# prmt5.L (Protein arginine N-methyltransferase 5), Xenopus laevis [Q2VPH9]

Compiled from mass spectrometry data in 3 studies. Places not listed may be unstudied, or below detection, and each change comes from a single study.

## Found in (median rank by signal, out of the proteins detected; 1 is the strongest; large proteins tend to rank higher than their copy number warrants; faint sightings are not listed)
- animal cap blastomeres; rank 290 of 740 (1 study)

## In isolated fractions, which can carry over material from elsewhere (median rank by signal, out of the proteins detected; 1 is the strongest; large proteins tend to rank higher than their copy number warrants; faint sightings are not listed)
- D11 blastomere, aspirated subcellular portion; rank 320 of 1200 (1 study)
- egg extract, sucrose gradient fraction; rank 470 of 2000 (1 study)